## Plasmodium falciparum PF3D7_0508300 Triose phosphate transporter

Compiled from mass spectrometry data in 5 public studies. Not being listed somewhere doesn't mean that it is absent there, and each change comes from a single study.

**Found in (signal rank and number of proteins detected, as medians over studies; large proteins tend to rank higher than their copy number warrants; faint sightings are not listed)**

asexual blood stage (Plasmodium falciparum with Homo sapiens): no. 860 of 5900 (1 study)
cultured cells: no. 810 of 3800 (2 studies, 760 to 850)
cultured cells (Plasmodium falciparum with Homo sapiens): no. 840 of 2500 (1 study)
gametocytes: no. 2600 of 4300 (1 study)

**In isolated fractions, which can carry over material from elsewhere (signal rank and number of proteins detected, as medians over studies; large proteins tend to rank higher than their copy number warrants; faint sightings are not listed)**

gametocytes, 35-45% sucrose fraction: no. 190 of 1700 (1 study)
gametocytes, 25-35% sucrose fraction: no. 210 of 1600 (1 study)
gametocytes, 45-60% sucrose fraction: no. 270 of 1700 (1 study)